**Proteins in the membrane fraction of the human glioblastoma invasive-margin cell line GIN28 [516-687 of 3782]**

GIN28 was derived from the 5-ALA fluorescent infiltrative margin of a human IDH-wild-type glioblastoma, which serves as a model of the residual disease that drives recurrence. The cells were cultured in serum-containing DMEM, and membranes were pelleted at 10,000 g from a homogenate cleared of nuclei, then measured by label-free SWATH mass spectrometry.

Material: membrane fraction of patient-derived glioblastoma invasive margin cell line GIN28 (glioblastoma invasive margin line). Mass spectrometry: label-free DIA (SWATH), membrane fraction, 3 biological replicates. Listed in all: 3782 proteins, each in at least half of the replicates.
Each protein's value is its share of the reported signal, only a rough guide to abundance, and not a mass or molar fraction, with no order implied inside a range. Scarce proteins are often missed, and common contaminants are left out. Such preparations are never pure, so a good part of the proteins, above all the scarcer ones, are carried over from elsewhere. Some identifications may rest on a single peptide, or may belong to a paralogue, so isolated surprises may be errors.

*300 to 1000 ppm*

| gene | description | usual location |
| --- | --- | --- |
| ACADM | Medium-chain specific acyl-CoA dehydrogenase, mitochondrial | mitochondrion |
| ALDH2 | Aldehyde dehydrogenase, mitochondrial | mitochondrion |
| ALDOC | Fructose-bisphosphate aldolase C |  |
| ANP32A | Acidic leucine-rich nuclear phosphoprotein 32 family member A | nucleus and cytoplasm |
| ANXA7 | Annexin A7 |  |
| ARHGDIA | Rho GDP-dissociation inhibitor 1 | cytoplasm |
| ARPC3 | Actin-related protein 2/3 complex subunit 3 | cytoplasm and cytoskeleton |
| B2M | Beta-2-microglobulin | secreted and cell surface |
| BZW1 | eIF5-mimic protein 2 |  |
| BZW2 | eIF5-mimic protein 1 | cytoplasm |
| CAT | Catalase | peroxisome |
| CCT2 | T-complex protein 1 subunit beta | cytoplasm |
| CCT6A | T-complex protein 1 subunit zeta | cytoplasm |
| CCT7 | T-complex protein 1 subunit eta | cytoplasm |
| CCT8 | T-complex protein 1 subunit theta | cytoplasm and cytoskeleton |
| CD276 | CD276 antigen | membrane |
| CD82 | CD82 antigen | cell membrane and cytoplasmic vesicle |
| CHCHD3 | MICOS complex subunit MIC19 | mitochondrion and cytoplasm |
| CLIC4 | Chloride intracellular channel protein 4 | cytoplasm and cytoskeleton |
| COPA | Coatomer subunit alpha | cytoplasm and Golgi |
| CRTAP | Cartilage-associated protein | secreted and extracellular space |
| CTNND1 | Catenin delta-1 | cell junction and adherens junction |
| CYRIB | CYFIP-related Rac1 interactor B | membrane and mitochondrion |
| DECR1 | 2,4-dienoyl-CoA reductase [(3E)-enoyl-CoA-producing], mitochondrial | mitochondrion |
| DHX29 | ATP-dependent RNA helicase DHX29 | cytoplasm |
| DLAT | Dihydrolipoyllysine-residue acetyltransferase component of pyruvate dehydrogenase complex, mitochondrial | mitochondrion |
| EIF4A2 | Eukaryotic initiation factor 4A-II |  |
| EIF5 | Eukaryotic translation initiation factor 5 | cytoplasm |
| EPHA2 | Ephrin type-A receptor 2 | cell membrane and cell projection |
| ERGIC1 | Endoplasmic reticulum-Golgi intermediate compartment protein 1 | endoplasmic reticulum and Golgi |
| ESYT1 | Extended synaptotagmin-1 | endoplasmic reticulum and cell membrane |
| FARSA | Phenylalanine--tRNA ligase alpha subunit | cytoplasm |
| FECH | Ferrochelatase, mitochondrial | mitochondrion |
| FKBP3 | Peptidyl-prolyl cis-trans isomerase FKBP3 | nucleus |
| FNDC3B | Fibronectin type III domain-containing protein 3B | membrane |
| FUS | RNA-binding protein FUS | nucleus |
| G6PD | Glucose-6-phosphate 1-dehydrogenase | cytoplasm and cytosol |
| GARS1 | Glycine--tRNA ligase | cytoplasm and cell projection |
| GLO1 | Lactoylglutathione lyase |  |
| GNS | N-acetylglucosamine-6-sulfatase | lysosome |
| GPD2 | Glycerol-3-phosphate dehydrogenase, mitochondrial | mitochondrion |
| H2BC26 | Histone H2B type 3-B | nucleus and chromosome |
| HARS1 | Histidine--tRNA ligase, cytoplasmic | cytoplasm |
| HNRNPA3 | Heterogeneous nuclear ribonucleoprotein A3 | nucleus |
| IDH2 | Isocitrate dehydrogenase [NADP], mitochondrial | mitochondrion |
| IDH3A | Isocitrate dehydrogenase [NAD] subunit alpha, mitochondrial | mitochondrion |
| ILF3 | Interleukin enhancer-binding factor 3 | nucleus and nucleolus |
| IMMT | MICOS complex subunit MIC60 | mitochondrion |
| KHDRBS1 | KH domain-containing, RNA-binding, signal transduction-associated protein 1 | nucleus and cytoplasm |
| KPNB1 | Importin subunit beta-1 | cytoplasm and nucleus |
| LASP1 | LIM and SH3 domain protein 1 | cytoplasm and cell cortex |
| LGALS3 | Galectin-3 | cytoplasm and nucleus |
| LRP1 | Prolow-density lipoprotein receptor-related protein 1 | cell membrane and membrane |
| M6PR | Cation-dependent mannose-6-phosphate receptor | lysosome |
| MAP4 | Microtubule-associated protein 4 | cytoplasm and cytoskeleton |
| MVP | Major vault protein | cytoplasm and nucleus |
| NACA | Nascent polypeptide-associated complex subunit alpha, muscle-specific form | cytoplasm and nucleus |
| NSF | Vesicle-fusing ATPase | cytoplasm |
| OAT | Ornithine aminotransferase, mitochondrial | mitochondrion |
| P4HA1 | Prolyl 4-hydroxylase subunit alpha-1 | endoplasmic reticulum |
| PDHA1 | Pyruvate dehydrogenase E1 component subunit alpha, somatic form, mitochondrial | mitochondrion |
| PDHB | Pyruvate dehydrogenase E1 component subunit beta, mitochondrial | mitochondrion |
| PGM1 | Phosphoglucomutase-1 | cytoplasm |
| PGRMC1 | Membrane-associated progesterone receptor component 1 | microsome membrane and smooth endoplasmic reticulum membrane |
| PLOD3 | Multifunctional procollagen lysine hydroxylase and glycosyltransferase LH3 | rough endoplasmic reticulum and endoplasmic reticulum |
| PRDX5 | Peroxiredoxin-5, mitochondrial | mitochondrion and cytoplasm |
| PRMT1 | Protein arginine N-methyltransferase 1 | nucleus and nucleoplasm |
| PSMA1 | Proteasome subunit alpha type-1 | cytoplasm and nucleus |
| PSMA7 | Proteasome subunit alpha type-7 | cytoplasm and nucleus |
| PTPN9 | Tyrosine-protein phosphatase non-receptor type 9 | cytoplasm |
| RARS1 | Arginine--tRNA ligase, cytoplasmic | cytoplasm and cytosol |
| RBM23 | Probable RNA-binding protein 23 | nucleus |
| RER1 | Protein RER1 | Golgi |
| SCARB2 | Lysosome membrane protein 2 | lysosome |
| SCRIB | Protein scribble homolog | cell membrane and cell junction |
| SDHA | Succinate dehydrogenase [ubiquinone] flavoprotein subunit, mitochondrial | mitochondrion |
| SEC11A | Signal peptidase complex catalytic subunit SEC11A | endoplasmic reticulum |
| SEC23A | Protein transport protein Sec23A | cytoplasmic vesicle and copii-coated vesicle membrane |
| SEPTIN10 | Septin-10 | cytoplasm and cytoskeleton |
| SFXN1 | Sideroflexin-1 | mitochondrion |
| SLC25A11 | Mitochondrial 2-oxoglutarate/malate carrier protein | mitochondrion |
| SNRPD3 | Small nuclear ribonucleoprotein Sm D3 | cytoplasm and cytosol |
| SNX3 | Sorting nexin-3 | early endosome and cytoplasmic vesicle |
| SOD1 | Superoxide dismutase [Cu-Zn] | cytoplasm and nucleus |
| SUCLG1 | Succinate--CoA ligase [ADP/GDP-forming] subunit alpha, mitochondrial | mitochondrion |
| TCP1 | T-complex protein 1 subunit alpha | cytoplasm and cytosol |
| TMEM109 | Voltage-gated monoatomic cation channel TMEM109 | nucleus and endoplasmic reticulum |
| TMEM33 | Transmembrane protein 33 | endoplasmic reticulum and melanosome |
| TOMM40 | Mitochondrial import receptor subunit TOM40 homolog | mitochondrion |
| TOMM70 | Mitochondrial import receptor subunit TOM70 | mitochondrion |
| UBE2I | SUMO-conjugating enzyme UBC9 | nucleus and cytoplasm |
| VCL | Vinculin | cell membrane and cell junction |

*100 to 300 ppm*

| gene | protein | usual location |
| --- | --- | --- |
| AHCY | Adenosylhomocysteinase | cytoplasm and melanosome |
| AK4 | Adenylate kinase 4, mitochondrial | mitochondrion |
| ALDH7A1 | Alpha-aminoadipic semialdehyde dehydrogenase | cytoplasm and cytosol |
| AP1B1 | AP-1 complex subunit beta-1 | Golgi and cytoplasmic vesicle |
| AP2A1 | AP-2 complex subunit alpha-1 | cell membrane and membrane |
| ARPC5 | Actin-related protein 2/3 complex subunit 5 | cytoplasm and cytoskeleton |
| ATP5MK | ATP synthase F(0) complex subunit k, mitochondrial | mitochondrion |
| B4GALT1 | Beta-1,4-galactosyltransferase 1 | Golgi and cell membrane |
| BTN2A1 | Butyrophilin subfamily 2 member A1 | membrane |
| CAPN1 | Calpain-1 catalytic subunit | cytoplasm and cell membrane |
| CLUH | Clustered mitochondria protein homolog | cytoplasm and cytoplasmic granule |
| COPG1 | Coatomer subunit gamma-1 | cytoplasm and Golgi |
| CPNE3 | Copine-3 | nucleus and cytoplasm |
| DNAJC13 | DnaJ homolog subfamily C member 13 | early endosome and early endosome membrane |
| DPYSL3 | Dihydropyrimidinase-related protein 3 | cytoplasm and cell projection |
| ECE1 | Endothelin-converting enzyme 1 | cell membrane |
| EEFSEC | Selenocysteine-specific elongation factor | cytoplasm and nucleus |
| EIF2A | Eukaryotic translation initiation factor 2A |  |
| EIF2S1 | Eukaryotic translation initiation factor 2 subunit 1 | cytoplasm and stress granule |
| EIF2S3 | Eukaryotic translation initiation factor 2 subunit 3 | cytoplasm and cytosol |
| EIF3B | Eukaryotic translation initiation factor 3 subunit B | cytoplasm and stress granule |
| EIF4G1 | Eukaryotic translation initiation factor 4 gamma 1 | cytoplasm and nucleus |
| EZR | Ezrin | apical cell membrane and cell projection |
| FH | Fumarate hydratase, mitochondrial | mitochondrion and cytoplasm |
| FLNC | Filamin-C | cytoplasm and membrane |
| FXR1 | RNA-binding protein FXR1 | cytoplasm and cytoplasmic ribonucleoprotein granule |
| GCLM | Glutamate--cysteine ligase regulatory subunit |  |
| GCN1 | Stalled ribosome sensor GCN1 | cytoplasm |
| GPX8 | Probable glutathione peroxidase 8 | membrane |
| HGS | Hepatocyte growth factor-regulated tyrosine kinase substrate | cytoplasm and early endosome membrane |
| HNRNPL | Heterogeneous nuclear ribonucleoprotein L | nucleus and nucleoplasm |
| HSD17B4 | Peroxisomal multifunctional enzyme type 2 | peroxisome |
| ITGA11 | Integrin alpha-11 | membrane |
| KHSRP | Far upstream element-binding protein 2 | nucleus and cytoplasm |
| LETM1 | Mitochondrial proton/calcium exchanger protein | mitochondrion |
| MAGT1 | Dolichyl-diphosphooligosaccharide--protein glycosyltransferase subunit MAGT1 | cell membrane and endoplasmic reticulum |
| MANF | Mesencephalic astrocyte-derived neurotrophic factor | secreted and endoplasmic reticulum |
| MAPK15 | Mitogen-activated protein kinase 15 | cytoplasm and cytoskeleton |
| MGST3 | Glutathione S-transferase 3, mitochondrial | mitochondrion |
| MPDU1 | Mannose-P-dolichol utilization defect 1 protein | membrane |
| MRPS5 | Small ribosomal subunit protein uS5m | mitochondrion |
| MYO1C | Unconventional myosin-Ic | cytoplasm and nucleus |
| NASP | Nuclear autoantigenic sperm protein | cytoplasm and nucleus |
| NCLN | BOS complex subunit NCLN | endoplasmic reticulum |
| NDUFA4 | Cytochrome c oxidase subunit NDUFA4 | mitochondrion |
| PDXK | Pyridoxal kinase | cytoplasm and cytosol |
| PFKP | ATP-dependent 6-phosphofructokinase, platelet type | cytoplasm |
| PGAM1 | Phosphoglycerate mutase 1 |  |
| POFUT1 | GDP-fucose protein O-fucosyltransferase 1 | endoplasmic reticulum |
| PPP1CA | Serine/threonine-protein phosphatase PP1-alpha catalytic subunit | cytoplasm and nucleus |
| PPP1R7 | Protein phosphatase 1 regulatory subunit 7 | nucleus |
| PSMA2 | Proteasome subunit alpha type-2 | cytoplasm and nucleus |
| PSMC1 | 26S proteasome regulatory subunit 4 | cytoplasm and nucleus |
| PSMC5 | 26S proteasome regulatory subunit 8 | cytoplasm and nucleus |
| PSME2 | Proteasome activator complex subunit 2 |  |
| PTMS | Parathymosin |  |
| PTPRG | Receptor-type tyrosine-protein phosphatase gamma | membrane |
| RAB31 | Ras-related protein Rab-31 | Golgi and early endosome |
| RUVBL1 | RuvB-like 1 | nucleus and nucleoplasm |
| SDHB | Succinate dehydrogenase [ubiquinone] iron-sulfur subunit, mitochondrial | mitochondrion |
| SH3BGRL3 | SH3 domain-binding glutamic acid-rich-like protein 3 | cytoplasm and cytosol |
| SH3BP4 | SH3 domain-binding protein 4 | membrane and clathrin-coated pit |
| SLC25A13 | Electrogenic aspartate/glutamate antiporter SLC25A13, mitochondrial | mitochondrion |
| SLC25A24 | Mitochondrial adenyl nucleotide antiporter SLC25A24 | mitochondrion |
| SLC30A7 | Zinc transporter 7 | Golgi and cytoplasmic vesicle |
| SNRPB | Small nuclear ribonucleoprotein-associated proteins B and B' | cytoplasm and cytosol |
| STRAP | Serine-threonine kinase receptor-associated protein | cytoplasm and nucleus |
| SUB1 | Activated RNA polymerase II transcriptional coactivator p15 | nucleus |
| TALDO1 | Transaldolase | nucleus and cytoplasm |
| TARS1 | Threonine--tRNA ligase 1, cytoplasmic | cytoplasm |
| TECR | Very-long-chain enoyl-CoA reductase | endoplasmic reticulum |
| TFG | Protein TFG | endoplasmic reticulum |
| TICAM2 | TIR domain-containing adapter molecule 2 | cytoplasm and Golgi |
| TM9SF2 | Transmembrane 9 superfamily member 2 | endosome membrane and Golgi |
| TMEM167A | Protein kish-A | Golgi |
| TMX3 | Protein disulfide-isomerase TMX3 | endoplasmic reticulum |
| TRAP1 | Heat shock protein 75 kDa, mitochondrial | mitochondrion |
| UBE2D3 | Ubiquitin-conjugating enzyme E2 D3 | cell membrane and endosome membrane |
| VAMP2 | Vesicle-associated membrane protein 2 | cytoplasmic vesicle and secretory vesicle |
| YWHAB | 14-3-3 protein beta/alpha | cytoplasm and melanosome |